pdxA (4-hydroxythreonine-4-phosphate dehydrogenase), Zymomonas mobilis [Q5NMX3]

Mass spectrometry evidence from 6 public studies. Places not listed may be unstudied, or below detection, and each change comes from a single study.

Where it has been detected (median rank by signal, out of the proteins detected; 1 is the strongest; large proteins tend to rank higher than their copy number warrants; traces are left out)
* cultured cells; rank 450 of 1500 (6 studies, 390 to 490)

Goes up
* cellobiose-adapted growth vs glucose growth — cell pellets of Zymomonas mobilis ZM4 expressing Caulobacter crescentus glycosyl hydrolase GH3 — 1.7× (n=3)
* 0.15 M isobutanol vs untreated minimal medium — Zymomonas mobilis ZM4 cultures grown anaerobically — 1.5× (n=4)

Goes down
* sucrose-adapted growth vs glucose growth — extracellular fraction (culture supernatant) of Zymomonas mobilis ZM4 expressing Caulobacter crescentus glycosyl hydrolase GH3 — 1.8× (n=3)